**PLIN4 (Perilipin), Gallus gallus**

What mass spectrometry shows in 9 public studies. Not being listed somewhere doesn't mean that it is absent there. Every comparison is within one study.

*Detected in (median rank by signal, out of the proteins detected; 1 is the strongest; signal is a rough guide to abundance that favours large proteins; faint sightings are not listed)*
• midbrain	#280 of 5800 (1 study)
• skeletal muscle	#230 of 1000 (1 study)
• liver	#590 of 3300 (2 studies, 310 to 880)
• bursa of Fabricius (Gallus gallus with Reticuloendotheliosis virus)	#880 of 5600 (1 study)
• chondrogenic micromass culture	#1000 of 5900 (1 study)
• DT40 cells	#1700 of 6100 (1 study)
• brain	#2000 of 6300 (1 study)
• embryonic fibroblasts	#1500 of 2300 (1 study)

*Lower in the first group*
• day 15 vs day 1 of chondrogenic culture — chondrogenic micromass cultures from chicken embryonic limb bud chondroprogenitor cells — 2.9× (n=3)
• day 6 vs day 1 of chondrogenic culture — chondrogenic micromass cultures from chicken embryonic limb bud chondroprogenitor cells — 9.9× (n=3)

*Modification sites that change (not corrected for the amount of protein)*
• S380 phosphorylation (A0A1D5P6V5): 4 h incubation at 37.8 °C vs diapause — chicken embryos (blastoderm) — 1.3× lower (n=3)